Mus musculus Gab2 (GRB2-associated-binding protein 2)

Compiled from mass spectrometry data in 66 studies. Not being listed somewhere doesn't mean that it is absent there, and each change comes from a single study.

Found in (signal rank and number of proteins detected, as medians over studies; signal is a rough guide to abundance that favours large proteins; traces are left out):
  subcutaneous adipose tissue  no. 1300 of 8700 (1 study)
  cortical GFP-negative cells  no. 1000 of 4700 (1 study)
  visceral adipose tissue  no. 1400 of 8700 (1 study)
  ovary  no. 2900 of 6900 (2 studies, 2500 to 3400)
  glomeruli  no. 4000 of 9700 (1 study)
  neuroblastoma tumor  no. 3900 of 8200 (2 studies, 3300 to 4500)
  cultured microglia  no. 3700 of 7000 (1 study)
  mast cells  no. 3600 of 6600 (1 study)
  bone marrow-derived macrophages  no. 3800 of 7000 (4 studies, 2900 to 4500)
  microglia  no. 3600 of 6300 (7 studies, 2600 to 5400)
  thalamus  no. 4400 of 8800 (1 study)
  midbrain  no. 3300 of 5100 (1 study)
  cortical neurons  no. 4200 of 7700 (2 studies, 3800 to 4600)
  round spermatids  no. 4100 of 7000 (1 study)
  spinal cord stem cell cultures  no. 3400 of 4900 (1 study)
  glomerulus  no. 3900 of 6200 (2 studies, 3500 to 4300)
  lung  no. 4100 of 6600 (3 studies, 3900 to 4100)
  testis  no. 4600 of 8400 (3 studies, 3000 to 5300)
  striatum  no. 4200 of 7000 (2 studies, 3500 to 4900)
  IMG microglial cells  no. 4500 of 7700 (2 studies, 4200 to 4900)
  brain  no. 4800 of 8600 (4 studies, 3800 to 5400)
  liver sinusoidal endothelial cells  no. 4200 of 6500 (1 study)
  Ba/F3 cells  no. 4000 of 5700 (1 study)
  B16-F10 cells  no. 4600 of 7400 (1 study)
  spinal cord  no. 4600 of 6900 (1 study)
  spinal cord macrophages  no. 5100 of 8400 (1 study)
  lung fibroblasts  no. 4700 of 7100 (1 study)
  cerebral cortex  no. 5000 of 7900 (2 studies)
  bone marrow inflammatory monocytes  no. 4600 of 6700 (1 study)
  primary neurons  no. 5400 of 9200 (1 study)
  BV-2 cells  no. 5300 of 8100 (1 study)
  hippocampus  no. 5400 of 8000 (2 studies, 5100 to 5600)
  pancreas  no. 5400 of 7900 (1 study)
  kidney  no. 6400 of 11000 (1 study)
  kidney glomerulus  no. 6100 of 8800 (1 study)

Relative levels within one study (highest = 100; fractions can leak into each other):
  cultured microglia 100, microglia 88, BV-2 cells 32

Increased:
  Usp30 knockout vs wild type, IL-2 maintained — in vitro activated cytotoxic T lymphocytes from mouse, maintained in IL-2 — 2.8x (n=4)
  Usp30 knockout vs wild type, both restimulated with anti-CD3 for 4.5 h plus cycloheximide — in vitro activated cytotoxic T lymphocytes from mouse, maintained in IL-2 — 3x (n=4)
  32 °C vs 37 °C, both in 350 mOsm/l medium — quiescent primary lung fibroblasts from mice, grown to confluence in culture — 1.3x (n=2)
  Neisseria OMVs (50 µg/mL, 24 h) vs PBS — mouse macrophages in culture — 2.7x (n=3)
  IL-4 vs untreated — cultured primary mouse mast cells — 1.6x (n=4)
  IgE and IL-4 vs untreated — cultured primary mouse mast cells — 1.7x (n=4)
  IL-4 and IL-33 vs untreated — cultured primary mouse mast cells — 1.8x (n=4)
  IgE, IL-4 and IL-33 vs untreated — cultured primary mouse mast cells — 1.8x (n=4)
  LPS vs untreated, in ROSA control knockout cells — RAW264.7-Dox-Cas9 mouse macrophage cells with Cas9 induced by doxycycline — 1.6x (n=3)
  zygotene vs leptotene spermatocytes — sorted male germ cells from mouse testis — 3.3x (n=3)

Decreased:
  DSS colitis day 80 vs healthy — decellularized extracellular matrix of colon from mice — 1.9x (n=5)
  4 weeks vs 1 week of age — kidney of C57BL/6J mice — 3x (n=10)
  Slc6a6 (TauT) knockout vs wild type — Lin-negative leukemia stem cells sorted from spleens of leukemic mice — 2.4x (n=5)
  APP NL-G-F knock-in vs wild type, 12 months old — CD11b-positive microglia isolated from cerebrum of mice — 1.9x (n=3)

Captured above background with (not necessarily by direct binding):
  astrocyte TurboID pull-down vs tdTomato control pull-down, both LPS-injected — streptavidin pull-downs of biotinylated proteins from cortex of adult mice with astrocyte-specific AAV expression — quantified only in TurboID LPS (n=3)
  Anxa1-Cre APEX2 pull-down vs Cre-negative control, Lrrk2 G2019S vehicle — streptavidin pull-downs of APEX2-biotinylated proteins from the striatum of adult mice with Anxa1-Cre-targeted dopamine axons — quantified only in G2019S vehicle (n=3)

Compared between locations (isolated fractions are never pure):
  kidney vs brain — Mus musculus — 1.6x lower (n=2)
  liver vs brain — Mus musculus — 2.8x lower (n=2)
  lung vs liver — Mus musculus membranes — quantified only in Liver untreated (n=3)

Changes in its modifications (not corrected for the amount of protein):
  S142 phosphorylation (Q9Z1S8): insulin (100 nM, 10 min) vs no insulin, in control cells — mouse 3T3-L1 adipocytes differentiated in culture — 4x higher (n=6)
  S142 phosphorylation (Q9Z1S8): insulin (100 nM, 10 min) vs no insulin, in TNF-treated cells — mouse 3T3-L1 adipocytes differentiated in culture — 4.5x higher (n=4)
  S142 phosphorylation (Q9Z1S8): insulin (100 nM, 10 min) vs no insulin, in MPQ-treated cells — mouse 3T3-L1 adipocytes differentiated in culture — 4.8x higher (n=4)
  S142 phosphorylation (Q9Z1S8): insulin (100 nM, 10 min) vs no insulin, in antimycin A-treated cells — mouse 3T3-L1 adipocytes differentiated in culture — 3.4x higher (n=4)
  S142 phosphorylation (Q9Z1S8): JAK2 V617F vs wild-type JAK2, both untreated — mouse Ba/F3 pro-B cells expressing JAK2 — 2.8x higher (n=4)
  S142 phosphorylation (Q9Z1S8): EPO vs untreated, wild-type JAK2 — mouse Ba/F3 pro-B cells expressing JAK2 — 6.2x higher (n=4)
  S142 phosphorylation (Q9Z1S8): ruxolitinib and EPO vs EPO alone, wild-type JAK2 — mouse Ba/F3 pro-B cells expressing JAK2 — 5.3x lower (n=4)
  S143 phosphorylation (Q9Z1S8): insulin (100 nM, 10 min) vs no insulin, in control cells — mouse 3T3-L1 adipocytes differentiated in culture — quantified only in control insulin (n=6)
  S143 phosphorylation (Q9Z1S8): insulin (100 nM, 10 min) vs no insulin, in dexamethasone-treated cells — mouse 3T3-L1 adipocytes differentiated in culture — quantified only in dex insulin (n=4)
  S143 phosphorylation (Q9Z1S8): TNF vs untreated, both insulin-stimulated — mouse 3T3-L1 adipocytes differentiated in culture — 2.2x lower (n=4)
  S143 phosphorylation (Q9Z1S8): HBSS starvation (1 h) vs fed DMEM, in ULK1-re-expressing cells — ULK1/ULK2 double knockout mouse embryonic fibroblasts — 2x lower (n=5)
  S143 phosphorylation (Q9Z1S8): Fgfr2 lacking exon 18 overexpression vs GFP — mouse NMuMG mammary epithelial cells stably expressing the indicated construct — 1.7x higher (n=4)
  S143 phosphorylation (Q9Z1S8): Fgfr2 lacking exon 18 vs full-length Fgfr2 — mouse NMuMG mammary epithelial cells stably expressing the indicated construct — 1.6x higher (n=4)
  S211 phosphorylation (Q9Z1S8): insulin stimulation vs no insulin, both untreated — 3T3-L1 adipocytes differentiated in culture from fibroblasts — 3.9x higher (n=4)
  S211 phosphorylation (Q9Z1S8): insulin (100 nM, 10 min) vs no insulin, in control cells — mouse 3T3-L1 adipocytes differentiated in culture — 5.1x higher (n=6)
  S211 phosphorylation (Q9Z1S8): insulin (100 nM, 10 min) vs no insulin, in chronic insulin-treated cells — mouse 3T3-L1 adipocytes differentiated in culture — 3.5x higher (n=4)
  S211 phosphorylation (Q9Z1S8): insulin (100 nM, 10 min) vs no insulin, in dexamethasone-treated cells — mouse 3T3-L1 adipocytes differentiated in culture — 3.4x higher (n=4)
  S211 phosphorylation (Q9Z1S8): insulin (100 nM, 10 min) vs no insulin, in TNF-treated cells — mouse 3T3-L1 adipocytes differentiated in culture — 4.5x higher (n=4); this study has 4 more such comparisons
  S211 phosphorylation (Q9Z1S8): JAK2 V617F vs wild-type JAK2, both untreated — mouse Ba/F3 pro-B cells expressing JAK2 — 2.1x higher (n=4)
  S211 phosphorylation (Q9Z1S8): EPO vs untreated, wild-type JAK2 — mouse Ba/F3 pro-B cells expressing JAK2 — 2.8x higher (n=4)
  S211 phosphorylation (Q9Z1S8): ruxolitinib and EPO vs EPO alone, wild-type JAK2 — mouse Ba/F3 pro-B cells expressing JAK2 — 2.5x lower (n=4)
  S211 phosphorylation (Q9Z1S8): day 3 vs day 1 after plating, Erk1 R84H — mouse NIH3T3 cell clones stably expressing human Erk1 — 3.1x lower (n=3)
  S282 phosphorylation (Q9Z1S8): JAK2 V617F vs wild-type JAK2, both untreated — mouse Ba/F3 pro-B cells expressing JAK2 — quantified only in V617F untreated (n=4)
  S402 phosphorylation (Q9Z1S8): ruxolitinib and EPO vs EPO alone, wild-type JAK2 — mouse Ba/F3 pro-B cells expressing JAK2 — 2.2x lower (n=4)
  S402 phosphorylation (Q9Z1S8): Ybx1 shRNA knockdown vs non-targeting shRNA — mouse Ba/F3 pro-B cells expressing JAK2 V617F — 1.7x lower (n=4)
  S532 phosphorylation (Q9Z1S8): BCNU and auranofin (2 h) vs untreated, both stimulated with insulin — 3T3-L1 adipocytes differentiated in culture from fibroblasts — 2.3x higher (n=4)
  S532 phosphorylation (Q9Z1S8): insulin stimulation vs no insulin, both untreated — 3T3-L1 adipocytes differentiated in culture from fibroblasts — quantified only in control insulin (n=4)
  S532 phosphorylation (Q9Z1S8): insulin (100 nM, 10 min) vs no insulin, in control cells — mouse 3T3-L1 adipocytes differentiated in culture — 15x higher (n=6)
  S532 phosphorylation (Q9Z1S8): insulin (100 nM, 10 min) vs no insulin, in dexamethasone-treated cells — mouse 3T3-L1 adipocytes differentiated in culture — 42x higher (n=4)
  S532 phosphorylation (Q9Z1S8): insulin (100 nM, 10 min) vs no insulin, in TNF-treated cells — mouse 3T3-L1 adipocytes differentiated in culture — 17x higher (n=4)
  S532 phosphorylation (Q9Z1S8): chronic insulin vs untreated, both insulin-stimulated — mouse 3T3-L1 adipocytes differentiated in culture — 2.1x lower (n=4); this study has 2 more such comparisons
  S532 phosphorylation (Q9Z1S8): EPO vs untreated, wild-type JAK2 — mouse Ba/F3 pro-B cells expressing JAK2 — 3.5x higher (n=4)
  S532 phosphorylation (Q9Z1S8): ruxolitinib and EPO vs EPO alone, wild-type JAK2 — mouse Ba/F3 pro-B cells expressing JAK2 — 7.2x lower (n=4)
  S532 phosphorylation (Q9Z1S8): MEK inhibitor vs DMSO — mouse Ba/F3 pro-B cells expressing JAK2 V617F — quantified only in DMSO (n=4)
  S600 phosphorylation (Q9Z1S8): dexamethasone vs untreated, both insulin-stimulated — mouse 3T3-L1 adipocytes differentiated in culture — 4x higher (n=4)
  S600 phosphorylation (Q9Z1S8): ruxolitinib and EPO vs EPO alone, wild-type JAK2 — mouse Ba/F3 pro-B cells expressing JAK2 — 1.5x higher (n=4)
  S612 phosphorylation (Q9Z1S8): chronic insulin vs untreated, both insulin-stimulated — mouse 3T3-L1 adipocytes differentiated in culture — 1.8x higher (n=4)
  S612 phosphorylation (Q9Z1S8): JAK2 V617F vs wild-type JAK2, both untreated — mouse Ba/F3 pro-B cells expressing JAK2 — 1.8x lower (n=4)
  S620 phosphorylation (Q9Z1S8): EPO vs untreated, wild-type JAK2 — mouse Ba/F3 pro-B cells expressing JAK2 — 3.8x higher (n=4)
  S622 phosphorylation (Q9Z1S8): Ybx1 shRNA knockdown vs non-targeting shRNA — mouse Ba/F3 pro-B cells expressing JAK2 V617F — 2.4x lower (n=4)
  S623 phosphorylation (Q9Z1S8): ruxolitinib and EPO vs EPO alone, wild-type JAK2 — mouse Ba/F3 pro-B cells expressing JAK2 — 1.9x lower (n=4)
  T388 phosphorylation (Q9Z1S8): insulin (100 nM, 10 min) vs no insulin, in dexamethasone-treated cells — mouse 3T3-L1 adipocytes differentiated in culture — 2.3x higher (n=4)
  T388 phosphorylation (Q9Z1S8): insulin (100 nM, 10 min) vs no insulin, in MPQ-treated cells — mouse 3T3-L1 adipocytes differentiated in culture — quantified only in MPQ insulin (n=4)
  T388 phosphorylation (Q9Z1S8): dexamethasone vs untreated, both insulin-stimulated — mouse 3T3-L1 adipocytes differentiated in culture — 3.9x higher (n=4)
  T388 phosphorylation (Q9Z1S8): EPO vs untreated, wild-type JAK2 — mouse Ba/F3 pro-B cells expressing JAK2 — 2.4x higher (n=4)
  T388 phosphorylation (Q9Z1S8): ruxolitinib and EPO vs EPO alone, wild-type JAK2 — mouse Ba/F3 pro-B cells expressing JAK2 — 2.9x lower (n=4)
  Y263 phosphotyrosine (Q9Z1S8): Fgfr2 lacking exon 18 vs full-length Fgfr2 — mouse NMuMG mammary epithelial cells stably expressing the indicated construct — 3.8x lower (n=3)
  Y290 phosphotyrosine (Q9Z1S8): Fgfr2 lacking exon 18 vs full-length Fgfr2 — mouse NMuMG mammary epithelial cells stably expressing the indicated construct — 1.7x lower (n=3)
  Y406 phosphotyrosine (Q9Z1S8): Fgfr2 lacking exon 18 vs full-length Fgfr2 — mouse NMuMG mammary epithelial cells stably expressing the indicated construct — 4.2x lower (n=3)
  Y603 phosphorylation (Q9Z1S8): insulin (100 nM, 10 min) vs no insulin, in control cells — mouse 3T3-L1 adipocytes differentiated in culture — 2.6x higher (n=6)
  Y603 phosphorylation (Q9Z1S8): JAK2 V617F vs wild-type JAK2, both untreated — mouse Ba/F3 pro-B cells expressing JAK2 — 2.8x higher (n=4)
  Y603 phosphorylation (Q9Z1S8): EPO vs untreated, wild-type JAK2 — mouse Ba/F3 pro-B cells expressing JAK2 — 3.9x higher (n=4)
  Y603 phosphorylation (Q9Z1S8): quizartinib (1.5 h) vs untreated — mouse Ba/F3 cells expressing FLT3-ITD with the insertion in the juxtamembrane domain — 3.2x lower (n=4)
  Y632 phosphorylation (Q9Z1S8): ruxolitinib and EPO vs EPO alone, wild-type JAK2 — mouse Ba/F3 pro-B cells expressing JAK2 — quantified only in WT EPO (n=4)
  Y632 phosphotyrosine (Q9Z1S8): Fgfr2 lacking exon 18 vs full-length Fgfr2 — mouse NMuMG mammary epithelial cells stably expressing the indicated construct — 2.4x lower (n=3)